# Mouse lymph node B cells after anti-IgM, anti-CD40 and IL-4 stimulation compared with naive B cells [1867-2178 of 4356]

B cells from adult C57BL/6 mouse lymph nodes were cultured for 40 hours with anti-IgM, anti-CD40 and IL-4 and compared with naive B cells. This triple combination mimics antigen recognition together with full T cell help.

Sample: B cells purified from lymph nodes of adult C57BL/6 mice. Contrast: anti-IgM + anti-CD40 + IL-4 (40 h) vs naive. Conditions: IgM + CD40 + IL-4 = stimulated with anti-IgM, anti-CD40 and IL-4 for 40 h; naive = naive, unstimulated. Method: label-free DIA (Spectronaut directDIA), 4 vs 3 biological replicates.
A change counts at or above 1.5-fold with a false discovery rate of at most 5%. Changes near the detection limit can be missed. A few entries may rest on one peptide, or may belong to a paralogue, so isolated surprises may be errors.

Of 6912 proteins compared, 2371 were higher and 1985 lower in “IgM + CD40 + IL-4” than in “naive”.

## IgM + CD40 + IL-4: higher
gene	factor	replicates_agreeing
Mettl13	3×	4/4
Nptn	3×	4/4
Ddx21	3×	4/4
Rad18	3×	4/4
Trip10	3×	4/4
Ttc39b	3×	4/4
Mterf3	3×	4/4
Uqcc2	3×	4/4
Stat5b	3×	4/4
Psmb6	3×	4/4
Rwdd1	3×	4/4
Pnkd	3×	4/4
Ccdc167	3×	4/4
Wdr48	3×	4/4
Afg3l1	3×	4/4
Kiaa0319l	3×	4/4
Mrpl50	3×	4/4
Eif5b	3×	4/4
Wbp4	3×	4/4
Noc4l	3×	4/4
Ncln	3×	4/4
Grwd1	3×	4/4
Mrpl34	3×	4/4
Rpl17	3×	4/4
Clic4	2.9×	4/4
Carm1	2.9×	4/4
Nasp	2.9×	4/4
Kdelr2	2.9×	4/4
Pex1	2.9×	4/4
Micu1	2.9×	4/4
Mllt3	2.9×	4/4
Paox	2.9×	4/4
Pgam1	2.9×	4/4
Entpd6	2.9×	4/4
Sfr1	2.9×	4/4
Ice1	2.9×	4/4
Polr1c	2.9×	4/4
Ercc6	2.9×	4/4
Nubp1	2.9×	4/4
Fbxl15	2.9×	4/4
Mrpl12	2.9×	4/4
Mlh1	2.9×	4/4
Utp4	2.9×	4/4
Drg2	2.9×	4/4
Mier1	2.9×	4/4
Tbl3	2.9×	4/4
Ass1	2.9×	4/4
Irf8	2.9×	4/4
Setd3	2.9×	4/4
Cdkal1	2.9×	4/4
Ly75	2.9×	4/4
Ciao2b	2.9×	4/4
Arl6ip1	2.9×	4/4
Gde1	2.9×	4/4
Polr1d	2.9×	4/4
Rps8	2.9×	4/4
Btf3	2.9×	4/4
Tbl2	2.9×	4/4
Ccdc43	2.9×	4/4
Nbn	2.9×	4/4
Tbce	2.9×	4/4
Slc25a10	2.9×	4/4
Rps26	2.9×	4/4
Ksr1	2.9×	4/4
Gspt1	2.9×	4/4
Med11	2.9×	4/4
Sppl2a	2.9×	4/4
Eif3h	2.9×	4/4
Nol8	2.9×	4/4
Rpl31	2.9×	4/4
Tjp3	2.9×	4/4
L3mbtl2	2.9×	4/4
Fundc2	2.9×	4/4
Cacybp	2.9×	4/4
Wdr90	2.9×	4/4
Mybbp1a	2.8×	4/4
Lars1	2.8×	4/4
Med22	2.8×	4/4
Smarcad1	2.8×	4/4
Mrps5	2.8×	4/4
Tgs1	2.8×	4/4
Bag6	2.8×	4/4
Ythdf2	2.8×	4/4
Aurkaip1	2.8×	4/4
Pabpc4	2.8×	4/4
Gars1	2.8×	4/4
Rrp15	2.8×	4/4
Mrps22	2.8×	4/4
Bst2	2.8×	4/4
Taf1b	2.8×	4/4
Pih1d1	2.8×	4/4
Ifitm3	2.8×	2/2
Snd1	2.8×	4/4
Rpl37	2.8×	4/4
Gnl3	2.8×	4/4
Pcyt2	2.8×	4/4
Rnf126	2.8×	4/4
Tmem165	2.8×	4/4
Pdxdc1	2.8×	4/4
Ankrd27	2.8×	4/4
Calm1/Calm2/Calm3	2.8×	4/4
Eif3f	2.8×	4/4
Eif3i	2.8×	4/4
Asf1a	2.8×	4/4
Aldoa	2.8×	4/4
Zfand5	2.8×	4/4
Nsun2	2.8×	4/4
Polr3h	2.8×	4/4
Rps19	2.8×	4/4
Mtatp8	2.8×	4/4
Eif2b4	2.8×	4/4
Mapre2	2.8×	4/4
Dicer1	2.8×	4/4
Ybx1	2.8×	4/4
Phax	2.8×	4/4
Polr1g	2.8×	4/4
Impa2	2.8×	4/4
Lag3	2.8×	4/4
Rpl13	2.8×	4/4
Ranbp9	2.8×	4/4
Dcakd	2.8×	4/4
Sdc4	2.8×	4/4
Efhd2	2.8×	4/4
Dvl2	2.8×	4/4
Txn2	2.8×	4/4
Rangap1	2.8×	4/4
Rps14	2.8×	4/4
Dynlrb1	2.7×	4/4
Naa50	2.7×	4/4
Ascc2	2.7×	4/4
Strap	2.7×	4/4
Arl3	2.7×	4/4
Gm12250	2.7×	4/4
Hspa14	2.7×	4/4
Eif3g	2.7×	4/4
Casd1	2.7×	4/4
Taf1c	2.7×	4/4
Mix23	2.7×	4/4
Rfc4	2.7×	4/4
Heatr1	2.7×	4/4
Mnat1	2.7×	4/4
Glipr2	2.7×	4/4
Rb1	2.7×	4/4
Ubr5	2.7×	4/4
Ranbp1	2.7×	4/4
Rpl21	2.7×	4/4
Ndc1	2.7×	4/4
Rpl27	2.7×	4/4
Bcor	2.7×	4/4
Nfkb2	2.7×	4/4
Prmt5	2.7×	4/4
Cul2	2.7×	4/4
Dcp2	2.7×	4/4
Smyd5	2.7×	4/4
Gid8	2.7×	4/4
Impdh1	2.7×	4/4

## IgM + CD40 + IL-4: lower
symbol	factor	replicates_agreeing
Q8C708	3×	2/2
Sting1	3×	4/4
P04945	3×	4/4
Plec	3×	4/4
Znf865	3×	4/4
Aida	3×	4/4
Ttpal	3×	4/4
Xpa	3×	4/4
Rdx	3×	4/4
Fahd2a	3×	4/4
Polm	3×	4/4
Baz2b	3×	4/4
Znf318	3×	4/4
Padi2	3×	4/4
Q80X32	3×	4/4
Tp53rkb	3×	4/4
Ggps1	3×	4/4
Pdpr	3×	4/4
Uck1	3×	4/4
Rara	3×	4/4
Rac1	3×	4/4
Epn1	3×	4/4
Ccdc71l	3×	4/4
Ctps2	3×	4/4
Lypla2	3×	4/4
Hmgb1	3×	4/4
Idh1	3×	4/4
Itpkb	3×	4/4
Fbxo22	3×	4/4
Smarcc2	3×	4/4
Sccpdh	3×	4/4
Dpp7	3×	4/4
Nucb2	2.9×	4/4
Mettl14	2.9×	4/4
Zfp41	2.9×	4/4
Casp9	2.9×	4/4
Erlin1	2.9×	4/4
Epc1	2.9×	4/4
Ethe1	2.9×	4/4
Grk6	2.9×	4/4
Rubcn	2.9×	4/4
Fech	2.9×	4/4
Naaa	2.9×	4/4
Gga1	2.9×	4/4
Ggct	2.9×	4/4
Irf9	2.9×	4/4
Stx16	2.9×	4/4
Cyrib	2.9×	4/4
Lrch1	2.9×	4/4
Lgals3	2.9×	4/4
Dock11	2.9×	4/4
Nsf	2.9×	4/4
Dapp1	2.9×	4/4
Fam104a	2.9×	4/4
Upf3a	2.9×	4/4
Bpnt1	2.9×	4/4
Myh14	2.9×	4/4
Pck2	2.9×	4/4
Btk	2.9×	4/4
Hmgcl	2.9×	4/4
Sri	2.9×	4/4
H3c1	2.9×	4/4
Nrf1	2.9×	4/4
Sptbn1	2.9×	4/4
Khnyn	2.8×	4/4
Cmpk1	2.8×	4/4
Aamdc	2.8×	4/4
Tbc1d9b	2.8×	4/4
Lnpep	2.8×	4/4
Kdm2a	2.8×	4/4
Sptan1	2.8×	4/4
Camk2b	2.8×	4/4
Pon3	2.8×	3/3
Cpne1	2.8×	4/4
Taf3	2.8×	4/4
Arhgap27	2.8×	4/4
Fhod1	2.8×	4/4
Pnpla7	2.8×	4/4
Selenof	2.8×	4/4
Tuba4a	2.8×	4/4
Phf20l1	2.8×	4/4
Galt	2.8×	4/4
Sin3b	2.8×	4/4
P01750	2.8×	4/4
Tsnax	2.8×	4/4
Dcps	2.8×	4/4
Tmem123	2.8×	4/4
Tbpl1	2.8×	4/4
Acot11	2.8×	4/4
Prkce	2.8×	4/4
Gstp1	2.8×	4/4
Napg	2.8×	4/4
Tmem201	2.8×	4/4
L3mbtl3	2.8×	4/4
Tmem175	2.8×	4/4
Ubxn6	2.8×	4/4
Frmd8	2.8×	4/4
Syne3	2.8×	4/4
Def6	2.8×	4/4
P01631	2.8×	4/4
Gga2	2.8×	4/4
Dis3l	2.8×	4/4
Csad	2.8×	4/4
Dhdh	2.8×	4/4
Pcnx3	2.8×	4/4
Arpc3	2.8×	4/4
Wasf2	2.8×	4/4
Phospho2	2.8×	3/3
Lgmn	2.8×	4/4
Cntrob	2.8×	4/4
Usp3	2.8×	4/4
Pik3cd	2.8×	4/4
Tpk1	2.8×	4/4
Trappc14	2.8×	4/4
Vezf1	2.8×	4/4
Stk4	2.7×	4/4
Lmf1	2.7×	4/4
Vasp	2.7×	4/4
Exog	2.7×	4/4
Tmem19	2.7×	4/4
P01647	2.7×	4/4
Pdcd10	2.7×	4/4
Maf1	2.7×	4/4
Ptk2	2.7×	4/4
Gmeb1	2.7×	4/4
Gpd2	2.7×	4/4
Stk17b	2.7×	4/4
C3	2.7×	4/4
Prkar1a	2.7×	4/4
Nrm	2.7×	4/4
H2bc18	2.7×	4/4
Frg1	2.7×	4/4
Ccdc71	2.7×	4/4
Rwdd2b	2.7×	4/4
Prkag1	2.7×	4/4
Inpp5e	2.7×	4/4
Rhog	2.7×	4/4
Herc1	2.7×	4/4
Osbpl7	2.7×	4/4
Prkacb	2.7×	4/4
Smpd2	2.7×	4/4
Map3k5	2.7×	4/4
Cnn3	2.7×	4/4
Acap1	2.7×	4/4
Mfn2	2.7×	4/4
Gimap5	2.7×	4/4
Znf280d	2.7×	4/4
Fkbp11	2.7×	4/4
Vav2	2.7×	4/4
Hvcn1	2.7×	4/4
Taf4	2.7×	4/4
Cep44	2.7×	4/4
Armh3	2.7×	4/4
Plcl2	2.7×	4/4
Madd	2.7×	4/4
Akr1b1	2.7×	4/4